# Caenorhabditis elegans Putative UDP-glucuronosyltransferase ugt-47 (ugt-47)

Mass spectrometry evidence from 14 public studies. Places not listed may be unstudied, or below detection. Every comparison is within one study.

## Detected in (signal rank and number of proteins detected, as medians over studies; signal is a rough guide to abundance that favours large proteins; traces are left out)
- intestine [rank 720 of 2100 (1 study)]
- whole organism [rank 1800 of 4800 (4 studies, 1100 to 2500)]
- young adult [rank 2300 of 5200 (2 studies, 1900 to 2800)]
- whole animal [rank 2500 of 5500 (2 studies, 1600 to 3400)]
- whole body [rank 2500 of 5200 (4 studies, 1900 to 3100)]
- L4 larva [rank 2900 of 6000 (1 study)]

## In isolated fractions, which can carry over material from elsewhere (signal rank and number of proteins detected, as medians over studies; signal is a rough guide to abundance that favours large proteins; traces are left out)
- L4 larva, mitochondria [rank 1200 of 5900 (1 study)]

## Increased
- tif-1A RNAi vs control RNAi at adult day 12 — whole adult Caenorhabditis elegans worms fed E. coli HT115 — 1.6-fold (n=5)

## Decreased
- day 6 vs day 0, wild type — insoluble protein aggregates from Caenorhabditis elegans — 6.2-fold (n=3)
- ufd-3 mutant vs wild type — whole Caenorhabditis elegans worms — 1.8-fold (n=3)
- day 5 vs day 1 of adulthood, wild type — whole adult C. elegans worms — 3.3-fold (n=4)
- adult day 12 vs adult day 2, both control RNAi — whole adult Caenorhabditis elegans worms fed E. coli HT115 — 4.1-fold (n=5)
- metformin (100 mM) vs untreated, in wild-type worms — whole wild-type Caenorhabditis elegans worms grown on E. coli — 1.8-fold (n=3)

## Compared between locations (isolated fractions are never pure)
- gonad vs intestine, single-worm tissue — Caenorhabditis elegans — quantified only in intestine, 1 worm (n=6)
- gonad vs intestine — Caenorhabditis elegans — quantified only in intestine (n=3)